**yedE Probable transporter YedE, Escherichia coli**

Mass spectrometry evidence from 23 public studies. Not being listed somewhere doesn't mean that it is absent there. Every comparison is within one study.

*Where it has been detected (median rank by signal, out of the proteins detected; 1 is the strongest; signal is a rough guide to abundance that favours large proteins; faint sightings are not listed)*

cultured cells	no. 1100 of 1900 (17 studies, middle half 680 to 1400)

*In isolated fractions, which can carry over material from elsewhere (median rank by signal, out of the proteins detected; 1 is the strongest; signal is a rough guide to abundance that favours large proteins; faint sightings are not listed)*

cultured cells, inclusion bodies	no. 300 of 1100 (1 study)
cultured cells, insoluble fraction	no. 430 of 1900 (1 study)

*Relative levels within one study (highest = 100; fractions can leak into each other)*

fractions of cultured cells: membrane vesicles, gradient fraction 4 100, membrane vesicles, gradient fraction 3 97, membrane vesicles, gradient fraction 5 81, membrane vesicles, gradient fraction 2 75, down to membrane vesicles 35
fractions of cultured cells: Tris/SDS-soluble fraction 100, Tris/Triton X-100-soluble fraction 29

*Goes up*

tusA deletion vs wild type [Escherichia coli BW25113 cells grown anaerobically in LB with nitrate]: 4x (n=3)
mnmA deletion vs wild type [Escherichia coli BW25113 cells grown anaerobically in LB with nitrate]: 3.4x (n=3)
evolved K4Me2 vs K4e parental strain [engineered formatotrophic Escherichia coli K4 strains]: 9.2x (n=3)
EPEC-1 TirAA infection (2 h) vs uninfected [human SNU-C5 colorectal cancer cells]: 4.9x (n=2)

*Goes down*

valine added vs no addition, editing-deficient IleRS with clpB deletion [Escherichia coli K-12 cells]: 1.6x (n=4)
nitroxoline-resistant mutant M1 vs wild type [Escherichia coli ATCC 25922 grown to early stationary phase in Mueller-Hinton broth]: 2.1x (n=4)
2,2'-dipyridyl (iron chelation) vs no chelator, in tusA deletion [Escherichia coli BW25113 cells grown anaerobically in LB with nitrate]: 5.1x (n=3)
glucose plus casamino acids vs glucose only, argR deletion [Escherichia coli BW25113 cells grown in M9 minimal medium]: 2.1x (n=3)

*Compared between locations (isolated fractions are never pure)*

Tris/Triton X-100-soluble fraction vs Tris-soluble fraction [Escherichia coli K-12 MG1655 cells grown in LB to early stationary phase]: quantified only in Triton-soluble (n=3)
Tris/SDS-soluble fraction vs Tris-soluble fraction [Escherichia coli K-12 MG1655 cells grown in LB to early stationary phase]: quantified only in SDS-soluble (n=3)